Nsun2 (RNA cytosine C(5)-methyltransferase NSUN2), Mus musculus (entries 1 to 202 of 404)

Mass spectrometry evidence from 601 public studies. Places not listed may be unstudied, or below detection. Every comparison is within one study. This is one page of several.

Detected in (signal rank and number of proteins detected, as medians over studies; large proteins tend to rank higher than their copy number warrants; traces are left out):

  N9 microglia; #120 of 6300 (1 study)
  NSC-34 cells; #120 of 6300 (1 study)
  ML-1 cells; #210 of 7000 (1 study)
  B16-F10 cells; #220 of 7400 (1 study)
  activated CD4+ T cells; #180 of 4600 (2 studies, 150 to 210)
  lymph node T cells; #230 of 7000 (1 study)
  LLC cells; #200 of 5500 (1 study)
  MH22a cells; #240 of 6300 (1 study)
  gastruloids; #240 of 5000 (1 study)
  blood progenitor cells; #320 of 8300 (1 study)
  activated B cells; #310 of 7800 (2 studies, 300 to 330)
  embryo head; #320 of 7400 (1 study)
  cytotoxic T cells; #310 of 6600 (5 studies, 270 to 500)
  activated splenocytes; #290 of 5000 (1 study)
  retinal progenitor cells; #290 of 4700 (1 study)
  kidney medullary cells; #280 of 4200 (1 study)
  Th2 cells; #370 of 7200 (2 studies, 240 to 490)
  preCFU-E bone marrow progenitors; #290 of 4400 (1 study)
  spermatocytes; #370 of 7000 (1 study)
  spermatogonia; #350 of 5900 (2 studies, 250 to 450)
  Ba/F3 cells; #320 of 4900 (3 studies, 240 to 340)
  KPK cells; #300 of 3700 (1 study)
  pancreatic cancer organoids; #360 of 5100 (1 study)
  LM3 cells; #390 of 5800 (1 study)
  muscle satellite cells; #270 of 2700 (1 study)
  CD8+ T cells; #430 of 6500 (15 studies, middle half 240 to 640)
  MutuDC cells; #430 of 6400 (1 study)
  embryonic stem cells; #380 of 4900 (26 studies, middle half 260 to 480)
  preMegE bone marrow progenitors; #370 of 4200 (1 study)
  immortalized macrophages; #350 of 3400 (2 studies, 320 to 370)
  B16 cells; #440 of 5600 (1 study)
  Hoxb8-FL cells; #320 of 2600 (1 study)
  NCU10K cells; #370 of 3600 (1 study)
  somites; #540 of 7500 (1 study)
  osteoclasts; #360 of 3400 (1 study)
  posterior presomitic mesoderm; #540 of 7400 (1 study)
  head; #480 of 5800 (1 study)
  IMG microglial cells; #560 of 7700 (2 studies, 480 to 640)
  naive CD4+ T cells; #370 of 3500 (4 studies, 330 to 780)
  anterior presomitic mesoderm; #560 of 7500 (1 study)
  CLU177 cells; #430 of 4100 (1 study)
  pluripotent stem cells; #560 of 7000 (1 study)
  Th17 cells; #460 of 4600 (2 studies, 260 to 650)
  fibroblasts; #540 of 6400 (2 studies, 530 to 560)
  cortical neurons (Mus musculus with West Nile virus); #480 of 4800 (1 study)
  BV-2 cells; #550 of 6000 (5 studies, 350 to 700)
  T cells; #510 of 5100 (4 studies, 230 to 960)
  mini-oocytes; #560 of 6000 (1 study)
  T-cell blasts; #460 of 4100 (1 study)
  blastocyst; #490 of 4300 (4 studies, 270 to 700)
  Neuro-2a cells; #550 of 5200 (4 studies, 370 to 1000)
  naive CD8+ T cells; #520 of 4700 (2 studies, 410 to 630)
  RAW264.7 cells; #530 of 4900 (5 studies, 430 to 1700)
  paw skin; #640 of 6900 (2 studies, 230 to 1000)
  skin fibroblasts; #580 of 5400 (1 study)
  AML cells; #590 of 5600 (1 study)
  spinal cord neural stem cells; #580 of 5400 (1 study)
  hematopoietic progenitor cells; #650 of 6600 (1 study)
  E0771 cells; #620 of 6000 (1 study)
  BMA3.1A7 cells; #620 of 5500 (1 study)
  CD4+ T cells; #680 of 6600 (8 studies, middle half 630 to 820)
  bone marrow inflammatory monocytes; #710 of 6700 (1 study)
  neocortex; #620 of 5100 (1 study)
  LSK hematopoietic stem and progenitor cells; #340 of 1500 (1 study)
  leukemia stem cells; #700 of 6100 (2 studies, 510 to 880)
  spleen T cells; #520 of 3300 (1 study)
  spleen B cells; #710 of 5900 (2 studies, 610 to 820)
  B cells; #720 of 6000 (3 studies, 270 to 1000)
  Pfa1 cells; #600 of 4100 (1 study)
  Hoxb8 progenitor cells; #660 of 4800 (1 study)
  KP-1 cells; #580 of 3600 (1 study)
  MPC3 cells; #490 of 2500 (1 study)
  corpus callosum; #650 of 4500 (1 study)
  lung fibroblasts; #840 of 7100 (1 study)
  immortalized bone marrow-derived macrophages; #660 of 4400 (5 studies, 340 to 940)
  NIH-3T3 cells; #660 of 4300 (9 studies, middle half 540 to 720)
  CT26 cells; #460 of 2100 (1 study)
  CGR8 cells; #800 of 6000 (1 study)
  activated T cells; #490 of 2300 (1 study)
  fetal liver HSPCs; #640 of 3800 (1 study)
  lineage-negative bone marrow cells; #680 of 4000 (1 study)
  intestinal organoids; #720 of 4600 (3 studies, 530 to 1400)
  bone marrow pro/pre-B cells; #690 of 4200 (1 study)
  lung adenocarcinoma cells; #800 of 5500 (1 study)
  pancreatic epithelial cells; #800 of 5400 (1 study)
  cortical astrocytes; #890 of 6500 (1 study)
  colon epithelial cells; #850 of 5800 (4 studies, 290 to 1600)
  neural progenitor cells; #770 of 4600 (2 studies, 640 to 900)
  hepatoma cells; #1100 of 8600 (1 study)
  neuroblastoma tumor; #1000 of 8200 (2 studies)
  lung tumor-derived cells; #500 of 1800 (1 study)
  thymus; #1100 of 7800 (3 studies, 530 to 1700)
  muscle stem cells; #920 of 5900 (2 studies, 470 to 1400)
  induced regulatory T cells; #750 of 3800 (1 study)
  peritoneal mast cells; #840 of 4700 (1 study)
  Y1 cells; #720 of 3400 (1 study)
  hematopoietic stem cells; #880 of 5100 (2 studies, 810 to 950)
  embryonic fibroblasts; #880 of 5000 (25 studies, middle half 540 to 1500)
  spleen; #1000 of 6300 (12 studies, middle half 880 to 1300)
  neural stem cells; #760 of 3600 (4 studies, 700 to 1000)
  small cell lung cancer cells; #960 of 5700 (1 study)
  lung tumor; #910 of 5000 (2 studies, 730 to 1100)
  pericytes; #910 of 5000 (1 study)
  natural killer cells; #880 of 4600 (2 studies, 750 to 1000)
  pre-B cells; #710 of 3000 (2 studies, 400 to 1000)
  bEnd.3 cells; #950 of 5300 (2 studies, 730 to 1200)
  PMJ2-R cells; #250 of 370 (1 study)
  mIMCD-3 cells; #940 of 5100 (2 studies, 530 to 1400)
  ovary; #1100 of 6900 (2 studies)
  bone marrow monocytes; #860 of 4100 (1 study)
  tenocytes; #1100 of 6200 (1 study)
  colon (Mus musculus with Citrobacter rodentium); #980 of 4700 (1 study)
  iKras PDAC cells; #1000 of 5100 (1 study)
  preosteoclasts; #1100 of 5600 (1 study)
  γδT17 cells; #1200 of 6100 (1 study)
  primary myoblasts; #1100 of 5000 (2 studies, 980 to 1200)
  renal proximal tubule cells; #690 of 2000 (1 study)
  embryonic cerebral cortex; #1200 of 6200 (2 studies, 810 to 1600)
  forepaw; #920 of 3500 (1 study)
  C2C12 cells; #1300 of 7200 (1 study)
  MEF cells; #1100 of 5100 (1 study)
  peritoneal exudate cells; #1100 of 4700 (1 study)
  morula; #780 of 2400 (4 studies, 700 to 1700)
  bone marrow-derived macrophages; #1100 of 5100 (11 studies, middle half 920 to 1700)
  RIL-175 cells; #710 of 1900 (1 study)
  pancreatic cancer cells; #1400 of 7100 (1 study)
  cortical neurons; #1200 of 5500 (7 studies, 570 to 2700)
  RAW264.7 cells (Mus musculus with Streptococcus suis); #880 of 2800 (1 study)
  forebrain excitatory neurons; #1100 of 4700 (1 study)
  lens; #920 of 3100 (2 studies, 830 to 1000)
  splenic CD4+ T cells; #690 of 1700 (1 study)
  liver sinusoidal endothelial cells; #1400 of 6500 (1 study)
  spinal cord stem cell cultures; #1200 of 4900 (1 study)
  embryo; #1200 of 5400 (2 studies, 440 to 2100)
  Pfa1 embryonic fibroblasts; #750 of 1900 (1 study)
  AML12 cells; #1100 of 4100 (3 studies, 650 to 1100)
  8-cell embryo; #1100 of 3900 (2 studies, 900 to 1200)
  J774A.1 cells; #1300 of 5900 (1 study)
  macrophages; #1300 of 5500 (2 studies, 1000 to 1600)
  back skin; #1100 of 3600 (1 study)
  hepatocellular carcinoma tumor; #610 of 1100 (1 study)
  spinal cord macrophages; #1700 of 8400 (1 study)
  gastric epithelial cells; #1200 of 4400 (1 study)
  glomeruli; #1900 of 9700 (1 study)
  ileum; #1500 of 6100 (1 study)
  large intestine; #1600 of 7300 (1 study)
  Hepa 1-6 cells; #1500 of 6100 (2 studies, 890 to 2100)
  marginal zone B cells; #1300 of 4900 (1 study)
  splenic marginal zone B cells; #1400 of 4900 (1 study)
  C2C12 myoblasts; #800 of 1700 (1 study)
  intestinal crypts; #1200 of 3800 (2 studies, 1000 to 1400)
  cancer-associated fibroblasts; #1400 of 5500 (1 study)
  inhibitory forebrain neurons; #1200 of 3800 (1 study)
  colon epithelium (Mus musculus with Citrobacter rodentium); #1600 of 6300 (1 study)
  mammary tumor cells; #1100 of 2800 (2 studies, 480 to 1600)
  distal colon; #1600 of 6000 (1 study)
  cortical projection neurons; #760 of 1400 (1 study)
  reprogrammed hepatocytes; #1300 of 3800 (1 study)
  bone marrow; #1400 of 4400 (4 studies, 830 to 2100)
  Paneth cells (Mus musculus with Salmonella enterica); #1400 of 4600 (1 study)
  late 1-cell embryo; #1500 of 5200 (2 studies, 1400 to 1600)
  cardiac outflow tract; #1600 of 6200 (1 study)
  full-grown oocytes; #1300 of 3800 (2 studies, 1100 to 1500)
  Paneth cells; #1400 of 4600 (1 study)
  granulosa cells; #1200 of 3200 (1 study)
  proximal colon; #1600 of 5900 (1 study)
  MII oocytes; #1500 of 5200 (2 studies, 1400 to 1700)
  jejunum; #1600 of 5400 (3 studies, 1500 to 2600)
  Hoxb8-derived macrophages; #1600 of 5100 (2 studies, 1200 to 1900)
  podocytes; #1600 of 5500 (2 studies, 1400 to 1900)
  cecal submucosal edema; #990 of 2100 (1 study)
  MIN6 cells; #1700 of 5600 (2 studies, 1500 to 1900)
  hepatocytes; #1800 of 6600 (3 studies, 950 to 2700)
  stomach; #2000 of 7700 (3 studies, 1700 to 2800)
  pancreas; #1900 of 7000 (3 studies, 690 to 2300)
  colon; #1400 of 3900 (9 studies, middle half 1100 to 1600)
  late 2-cell embryo; #1700 of 5200 (2 studies, 1500 to 1800)
  intestinal epithelial cells; #2000 of 7300 (1 study)
  peritoneal macrophages; #1900 of 6800 (1 study)
  small intestine epithelium; #1500 of 4200 (2 studies, 1300 to 1700)
  small intestine; #1800 of 6000 (2 studies, 1000 to 2600)
  colon crypt stem cells; #930 of 1600 (1 study)
  pancreatic islets; #2000 of 7200 (4 studies, 1800 to 2400)
  pelvis; #1800 of 6100 (1 study)
  forearm bone; #1900 of 6400 (1 study)
  monocytic MDSCs; #1000 of 1900 (1 study)
  microglia; #1800 of 5600 (10 studies, middle half 1700 to 2100)
  Hoxb8-derived neutrophils; #1500 of 3900 (1 study)
  femur; #1900 of 6200 (1 study)
  EpH4 cells; #1000 of 1800 (1 study)
  calvaria; #1700 of 4600 (1 study)
  diaphragm; #2000 of 6100 (1 study)
  testis; #1900 of 5900 (7 studies, 620 to 2700)
  skin; #1300 of 2700 (3 studies, 1100 to 1700)
  alveolar macrophages; #1600 of 4000 (1 study)
  cortical thymic epithelial cells; #1400 of 2900 (1 study)
  nucleus pulposus; #1700 of 4300 (1 study)
  liver endothelial cells; #1700 of 4100 (1 study)
  liver; #1900 of 5100 (74 studies, middle half 1500 to 2300)
  cortical GFP-negative cells; #1700 of 3900 (2 studies, 1600 to 1700)
  cultured microglia; #2300 of 7000 (1 study)
  astrocytes; #2200 of 6800 (2 studies, 1700 to 2800)